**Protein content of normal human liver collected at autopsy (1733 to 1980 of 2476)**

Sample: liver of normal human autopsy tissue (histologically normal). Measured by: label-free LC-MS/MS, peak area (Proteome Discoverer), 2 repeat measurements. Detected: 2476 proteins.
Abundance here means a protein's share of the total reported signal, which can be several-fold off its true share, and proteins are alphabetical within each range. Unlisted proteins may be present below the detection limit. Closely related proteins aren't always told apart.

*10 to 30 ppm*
AAMP (Angio-associated migratory cell protein) [Q13685]; ABCE1 (ATP-binding cassette sub-family E member 1) [P61221]; ABHD6 (Monoacylglycerol lipase ABHD6) [Q9BV23]; ACY3 (N-acyl-aromatic-L-amino acid amidohydrolase (carboxylate-forming)) [Q96HD9]; AFM (Afamin) [P43652]; AGMAT (Guanidino acid hydrolase, mitochondrial) [Q9BSE5]; AGPAT3 (1-acyl-sn-glycerol-3-phosphate acyltransferase gamma) [Q9NRZ7]; AHCYL1 (S-adenosylhomocysteine hydrolase-like protein 1) [O43865]; AHCYL2 (Adenosylhomocysteinase 3) [Q96HN2]; ALPK3 (Alpha-protein kinase 3) [Q96L96].
AMBP (Protein AMBP) [P02760]; AP3B1 (AP-3 complex subunit beta-1) [O00203]; ARL1 (ADP-ribosylation factor-like protein 1) [P40616]; ARPC1A (Actin-related protein 2/3 complex subunit 1A) [Q92747]; ARPC1B (Actin-related protein 2/3 complex subunit 1B) [O15143]; ARSA (Arylsulfatase A) [P15289]; ASAH1 (Acid ceramidase) [Q13510]; ASMTL (Probable bifunctional dTTP/UTP pyrophosphatase/methyltransferase protein) [O95671]; ASPH (Aspartyl/asparaginyl beta-hydroxylase) [Q12797]; ATAD3A (ATPase family AAA domain-containing protein 3A) [Q9NVI7].
ATL2 (Atlastin-2) [Q8NHH9]; BAG6 (Large proline-rich protein BAG6) [P46379]; BCKDK (Branched-chain alpha-ketoacid dehydrogenase kinase) [O14874]; BID (BH3-interacting domain death agonist) [P55957]; BPGM (Bisphosphoglycerate mutase) [P07738]; BZW1 (eIF5-mimic protein 2) [Q7L1Q6]; C1QC (Complement C1q subcomponent subunit C) [P02747]; CAPN2 (Calpain-2 catalytic subunit) [P17655]; CAPRIN1 (Caprin-1) [Q14444]; CAVIN2 (Caveolae-associated protein 2) [O95810].
CCDC90B (Coiled-coil domain-containing protein 90B, mitochondrial) [Q9GZT6]; CD209 (CD209 antigen) [Q9NNX6]; CDKL3 (Cyclin-dependent kinase-like 3) [Q8IVW4]; CEPT1 (Choline/ethanolaminephosphotransferase 1) [Q9Y6K0]; CFI (Complement factor I) [P05156]; CHCHD4 (Mitochondrial intermembrane space import and assembly protein 40) [Q8N4Q1]; CHMP6 (Charged multivesicular body protein 6) [Q96FZ7]; CLEC3B (Tetranectin) [P05452]; CLPTM1 (Putative lipid scramblase CLPTM1) [O96005]; CLUH (Clustered mitochondria protein homolog) [O75153].
CNBP (CCHC-type zinc finger nucleic acid binding protein) [P62633]; CNPY3 (Protein canopy homolog 3) [Q9BT09]; COA6 (Cytochrome c oxidase assembly factor 6 homolog) [Q5JTJ3]; COBLL1 (Cordon-bleu protein-like 1) [Q53SF7]; COL4A3 (Collagen alpha-3(IV) chain) [Q01955]; COMMD2 (COMM domain-containing protein 2) [Q86X83]; COPS4 (COP9 signalosome complex subunit 4) [Q9BT78]; COPS6 (COP9 signalosome complex subunit 6) [Q7L5N1]; COPS8 (COP9 signalosome complex subunit 8) [Q99627]; COQ6 (Ubiquinone biosynthesis monooxygenase COQ6, mitochondrial) [Q9Y2Z9].
CORO1B (Coronin-1B) [Q9BR76]; COX7A2L (Cytochrome c oxidase subunit 7A2-like, mitochondrial) [O14548]; CTNNA2 (Catenin alpha-2) [P26232]; CTSS (Cathepsin S) [P25774]; CUL3 (Cullin-3) [Q13618]; CYP27A1 (Sterol 26-hydroxylase, mitochondrial) [Q02318]; CYP51A1 (Lanosterol 14-alpha demethylase) [Q16850]; DBT (Lipoamide acyltransferase component of branched-chain alpha-keto acid dehydrogenase complex, mitochondrial) [P11182]; DCTN1 (Dynactin subunit 1) [Q14203]; DDRGK1 (DDRGK domain-containing protein 1) [Q96HY6].
DDX4 (Probable ATP-dependent RNA helicase DDX4) [Q9NQI0]; DDX6 (Probable ATP-dependent RNA helicase DDX6) [P26196]; DIAPH3 (Protein diaphanous homolog 3) [Q9NSV4]; DMD (Dystrophin) [P11532]; DPP7 (Dipeptidyl peptidase 2) [Q9UHL4]; DPP9 (Dipeptidyl peptidase 9) [Q86TI2]; DSP (Desmoplakin) [P15924]; EFTUD2 (116 kDa U5 small nuclear ribonucleoprotein component) [Q15029]; EHD1 (EH domain-containing protein 1) [Q9H4M9]; EHD3 (EH domain-containing protein 3) [Q9NZN3].
EHD4 (EH domain-containing protein 4) [Q9H223]; EIF1 (Eukaryotic translation initiation factor 1) [P41567]; EIF1B (Eukaryotic translation initiation factor 1b) [O60739]; EIF2S2 (Eukaryotic translation initiation factor 2 subunit 2) [P20042]; EIF3I (Eukaryotic translation initiation factor 3 subunit I) [Q13347]; EIF3J (Eukaryotic translation initiation factor 3 subunit J) [O75822]; EIF4B (Eukaryotic translation initiation factor 4B) [P23588]; EIF4G1 (Eukaryotic translation initiation factor 4 gamma 1) [Q04637]; EIF4G2 (Eukaryotic translation initiation factor 4 gamma 2) [P78344]; EMC1 (ER membrane protein complex subunit 1) [Q8N766].
EMILIN1 (EMILIN-1) [Q9Y6C2]; ENPEP (Glutamyl aminopeptidase) [Q07075]; EPB41 (Protein 4.1) [P11171]; EPB41L1 (Band 4.1-like protein 1) [Q9H4G0]; EPB41L3 (Band 4.1-like protein 3) [Q9Y2J2]; ERAP2 (Endoplasmic reticulum aminopeptidase 2) [Q6P179]; ETF1 (Eukaryotic peptide chain release factor subunit 1) [P62495]; F12 (Coagulation factor XII) [P00748]; FAM162A (Protein FAM162A) [Q96A26]; FBL (rRNA 2'-O-methyltransferase fibrillarin) [P22087].
FKBP5 (Peptidyl-prolyl cis-trans isomerase FKBP5) [Q13451]; FLAD1 (FAD synthase) [Q8NFF5]; FUBP1 (Far upstream element-binding protein 1) [Q96AE4]; FUCA2 (Plasma alpha-L-fucosidase) [Q9BTY2]; G6PD (Glucose-6-phosphate 1-dehydrogenase) [P11413]; GAK (Cyclin-G-associated kinase) [O14976]; GALNT2 (Polypeptide N-acetylgalactosaminyltransferase 2) [Q10471]; GBA3 (Cytosolic beta-glucosidase) [Q9H227]; GNE (Bifunctional UDP-N-acetylglucosamine 2-epimerase/N-acetylmannosamine kinase) [Q9Y223]; GPAM (Glycerol-3-phosphate acyltransferase 1, mitochondrial) [Q9HCL2].
GPHN (Gephyrin) [Q9NQX3]; GRB2 (Growth factor receptor-bound protein 2) [P62993]; GSPT1 (Eukaryotic peptide chain release factor GTP-binding subunit ERF3A) [P15170]; GUSB (Beta-glucuronidase) [P08236]; HDDC3 (Guanosine-3',5'-bis(diphosphate) 3'-pyrophosphohydrolase MESH1) [Q8N4P3]; HEXA (Beta-hexosaminidase subunit alpha) [P06865]; HLA-DPB1 (HLA class II histocompatibility antigen, DP beta 1 chain) [P04440]; HLA-DRB1 (HLA class II histocompatibility antigen, DRB1 beta chain) [P01911]; HMOX1 (Heme oxygenase 1) [P09601]; HPCA (Neuron-specific calcium-binding protein hippocalcin) [P84074].
HPCAL1 (Hippocalcin-like protein 1) [P37235]; HRAS (GTPase HRas) [P01112]; HSPA13 (Heat shock 70 kDa protein 13) [P48723]; HTRA2 (Serine protease HTRA2, mitochondrial) [O43464]; IDE (Insulin-degrading enzyme) [P14735]; IGHV3-30 (Immunoglobulin heavy variable 3-30) [P01768]; IGSF8 (Immunoglobulin superfamily member 8) [Q969P0]; IMPDH2 (Inosine-5'-monophosphate dehydrogenase 2) [P12268]; INF2 (Inverted formin-2) [Q27J81]; IPO7 (Importin-7) [O95373].
ISYNA1 (Inositol-3-phosphate synthase 1) [Q9NPH2]; ITPR1 (Inositol 1,4,5-trisphosphate-gated calcium channel ITPR1) [Q14643]; ITPR2 (Inositol 1,4,5-trisphosphate-gated calcium channel ITPR2) [Q14571]; ITPR3 (Inositol 1,4,5-trisphosphate-gated calcium channel ITPR3) [Q14573]; JUP (Junction plakoglobin) [P14923]; KGD4 (Alpha-ketoglutarate dehydrogenase component 4) [P82909]; KIF5A (Kinesin heavy chain isoform 5A) [Q12840]; KIF5B (Kinesin-1 heavy chain) [P33176]; KIF5C (Kinesin heavy chain isoform 5C) [O60282]; KLKB1 (Plasma kallikrein) [P03952].
KRAS (GTPase KRas) [P01116]; LCLAT1 (Lysocardiolipin acyltransferase 1) [Q6UWP7]; LGALS3 (Galectin-3) [P17931]; LRPPRC (Leucine-rich PPR motif-containing protein, mitochondrial) [P42704]; M6PR (Cation-dependent mannose-6-phosphate receptor) [P20645]; MACROD1 (ADP-ribose glycohydrolase MACROD1) [Q9BQ69]; MAN1A1 (Mannosyl-oligosaccharide 1,2-alpha-mannosidase IA) [P33908]; MAN2C1 (Alpha-mannosidase 2C1) [Q9NTJ4]; MAPRE1 (Microtubule-associated protein RP/EB family member 1) [Q15691]; MARCKS (Myristoylated alanine-rich C-kinase substrate) [P29966].
MBL2 (Mannose-binding protein C) [P11226]; MFAP2 (Microfibrillar-associated protein 2) [P55001]; MIA3 (Transport and Golgi organization protein 1 homolog) [Q5JRA6]; MIEN1 (Migration and invasion enhancer 1) [Q9BRT3]; MIX23 (Protein MIX23) [Q4VC31]; MRI1 (Methylthioribose-1-phosphate isomerase) [Q9BV20]; MSRA (Mitochondrial peptide methionine sulfoxide reductase) [Q9UJ68]; MT1F (Metallothionein-1F) [P04733]; MTARC1 (Mitochondrial amidoxime-reducing component 1) [Q5VT66]; MYO18A (Unconventional myosin-XVIIIa) [Q92614].
NAE1 (NEDD8-activating enzyme E1 regulatory subunit) [Q13564]; NAGLU (Alpha-N-acetylglucosaminidase) [P54802]; NAPG (Gamma-soluble NSF attachment protein) [Q99747]; NARS2 (Asparaginyl-tRNA synthetase) [Q96I59]; NCALD (Neurocalcin-delta) [P61601]; NCLN (BOS complex subunit NCLN) [Q969V3]; NDUFB5 (NADH dehydrogenase [ubiquinone] 1 beta subcomplex subunit 5, mitochondrial) [O43674]; NEK11 (Serine/threonine-protein kinase Nek11) [Q8NG66]; NEK9 (Serine/threonine-protein kinase Nek9) [Q8TD19]; NHLRC2 (NHL repeat-containing protein 2) [Q8NBF2].
NIPSNAP2 (Protein NipSnap homolog 2) [O75323]; NMT1 (Glycylpeptide N-tetradecanoyltransferase 1) [P30419]; NUDT21 (Cleavage and polyadenylation specificity factor subunit 5) [O43809]; NUMA1 (Nuclear mitotic apparatus protein 1) [Q14980]; NUP155 (Nuclear pore complex protein Nup155) [O75694]; OCIAD2 (OCIA domain-containing protein 2) [Q56VL3]; OPA1 (Dynamin-like GTPase OPA1, mitochondrial) [O60313]; OSBP (Oxysterol-binding protein 1) [P22059]; OXSM (3-oxoacyl-[acyl-carrier-protein] synthase, mitochondrial) [Q9NWU1]; PACSIN2 (Protein kinase C and casein kinase substrate in neurons protein 2) [Q9UNF0].
PACSIN3 (Protein kinase C and casein kinase substrate in neurons protein 3) [Q9UKS6]; PAFAH1B3 (Platelet-activating factor acetylhydrolase IB subunit alpha1) [Q15102]; PARP1 (Poly [ADP-ribose] polymerase 1) [P09874]; PARVA (Alpha-parvin) [Q9NVD7]; PARVB (Beta-parvin) [Q9HBI1]; PBDC1 (Protein PBDC1) [Q9BVG4]; PDLIM5 (PDZ and LIM domain protein 5) [Q96HC4]; PEX19 (Peroxisomal biogenesis factor 19) [P40855]; PHKA2 (Phosphorylase b kinase regulatory subunit alpha, liver isoform) [P46019]; PITRM1 (Presequence protease, mitochondrial) [Q5JRX3].
PLD3 (5'-3' exonuclease PLD3) [Q8IV08]; PPP2R2A (Serine/threonine-protein phosphatase 2A 55 kDa regulatory subunit B alpha isoform) [P63151]; PREB (Guanine nucleotide-exchange factor SEC12) [Q9HCU5]; PRPF19 (Pre-mRNA-processing factor 19) [Q9UMS4]; PRSS1 (Serine protease 1) [P07477]; PSMD12 (26S proteasome non-ATPase regulatory subunit 12) [O00232]; PTGR3 (Prostaglandin reductase 3) [Q8N4Q0]; PTPN6 (Tyrosine-protein phosphatase non-receptor type 6) [P29350]; RAB27A (Ras-related protein Rab-27A) [P51159]; RANBP1 (Ran-specific GTPase-activating protein) [P43487].
RDH10 (Retinol dehydrogenase 10) [Q8IZV5]; REEP5 (Receptor expression-enhancing protein 5) [Q00765]; RMDN1 (Regulator of microtubule dynamics protein 1) [Q96DB5]; RNASET2 (Ribonuclease T2) [O00584]; RNF213 (E3 ubiquitin-protein ligase RNF213) [Q63HN8]; RPS27 (Small ribosomal subunit protein eS27) [P42677]; RTRAF (RNA transcription, translation and transport factor protein) [Q9Y224]; SAMHD1 (Deoxynucleoside triphosphate triphosphohydrolase SAMHD1) [Q9Y3Z3]; SCARB2 (Lysosome membrane protein 2) [Q14108]; SCPEP1 (Retinoid-inducible serine carboxypeptidase) [Q9HB40].
SEPHS1 (Selenide, water dikinase 1) [P49903]; SERPINA7 (Thyroxine-binding globulin) [P05543]; SGTA (Small glutamine-rich tetratricopeptide repeat-containing protein alpha) [O43765]; SHTN1 (Shootin-1) [A0MZ66]; SIRT3 (NAD-dependent protein deacetylase sirtuin-3, mitochondrial) [Q9NTG7]; SLCO2B1 (Solute carrier organic anion transporter family member 2B1) [O94956]; SNAP29 (Synaptosomal-associated protein 29) [O95721]; SNRPD3 (Small nuclear ribonucleoprotein Sm D3) [P62318]; SNX6 (Sorting nexin-6) [Q9UNH7]; SNX9 (Sorting nexin-9) [Q9Y5X1].
SOWAHB (Ankyrin repeat domain-containing protein SOWAHB) [A6NEL2]; SQSTM1 (Sequestosome-1) [Q13501]; SRP72 (Signal recognition particle subunit SRP72) [O76094]; SRP9 (Signal recognition particle 9 kDa protein) [P49458]; SRSF9 (Serine/arginine-rich splicing factor 9) [Q13242]; STIM1 (Stromal interaction molecule 1) [Q13586]; STRAP (Serine-threonine kinase receptor-associated protein) [Q9Y3F4]; SYNPO2 (Synaptopodin-2) [Q9UMS6]; TBL2 (Transducin beta-like protein 2) [Q9Y4P3]; TFAM (Transcription factor A, mitochondrial) [Q00059].
TIMM8B (Mitochondrial import inner membrane translocase subunit Tim8 B) [Q9Y5J9]; TIMM9 (Mitochondrial import inner membrane translocase subunit Tim9) [Q9Y5J7]; TMED4 (Transmembrane emp24 domain-containing protein 4) [Q7Z7H5]; TMEM214 (Transmembrane protein 214) [Q6NUQ4]; TMPRSS13 (Transmembrane protease serine 13) [Q9BYE2]; TMX2 (Thioredoxin-related transmembrane protein 2) [Q9Y320]; TNS1 (Tensin-1) [Q9HBL0]; TNXB (Tenascin-X) [P22105]; TOMM40 (Mitochondrial import receptor subunit TOM40 homolog) [O96008]; TRIM21 (E3 ubiquitin-protein ligase TRIM21) [P19474].
TSNAX (Translin-associated protein X) [Q99598]; TSPYL4 (Testis-specific Y-encoded-like protein 4) [Q9UJ04]; UAP1 (UDP-N-acetylhexosamine pyrophosphorylase) [Q16222]; UBA6 (Ubiquitin-like modifier-activating enzyme 6) [A0AVT1]; UBQLN1 (Ubiquilin-1) [Q9UMX0]; UBQLN4 (Ubiquilin-4) [Q9NRR5]; UFSP2 (Ufm1-specific protease 2) [Q9NUQ7]; UGT2A1 (UDP-glucuronosyltransferase 2A1) [Q9Y4X1]; UMPS (Uridine 5'-monophosphate synthase) [P11172]; USP14 (Ubiquitin carboxyl-terminal hydrolase 14) [P54578].
VAPA (Vesicle-associated membrane protein-associated protein A) [Q9P0L0]; VKORC1L1 (Vitamin K epoxide reductase complex subunit 1-like protein 1) [Q8N0U8]; VNN1 (Pantetheinase) [O95497]; VPS45 (Vacuolar protein sorting-associated protein 45) [Q9NRW7]; VPS4B (Vacuolar protein sorting-associated protein 4B) [O75351]; VPS51 (Vacuolar protein sorting-associated protein 51 homolog) [Q9UID3]; XRN2 (5'-3' exoribonuclease 2) [Q9H0D6]; XYLB (Xylulose kinase) [O75191].